# Vibrio cholerae Outer membrane protein U (ompU) [P0C6Q6]

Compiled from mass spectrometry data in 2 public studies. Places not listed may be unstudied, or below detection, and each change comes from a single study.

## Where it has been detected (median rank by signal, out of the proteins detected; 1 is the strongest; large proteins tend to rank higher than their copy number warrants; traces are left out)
cultured cells: no. 1 of 2200 (1 study)

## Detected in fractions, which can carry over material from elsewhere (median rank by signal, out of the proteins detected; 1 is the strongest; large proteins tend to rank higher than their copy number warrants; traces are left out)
cultured cells, membranes: no. 2 of 1700 (1 study)

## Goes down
rssP::kan mutant vs wild type — isolated membrane fraction of Vibrio cholerae N16961 grown in LB broth — 2.3x (n=2)